Title: CTHT_0065260 Small nuclear ribonucleoprotein Sm D3 in Chaetomium thermophilum

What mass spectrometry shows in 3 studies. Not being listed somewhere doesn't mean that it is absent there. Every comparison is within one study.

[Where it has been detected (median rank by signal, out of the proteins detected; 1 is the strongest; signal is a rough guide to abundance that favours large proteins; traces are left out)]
- cultured cells — no. 1300 of 5000 (1 study)
- mycelium — no. 1800 of 3700 (1 study)

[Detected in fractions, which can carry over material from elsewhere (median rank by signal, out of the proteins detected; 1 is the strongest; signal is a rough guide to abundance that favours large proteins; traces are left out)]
- cultured cells, high-molecular-weight SEC fractions — no. 190 of 3000 (1 study)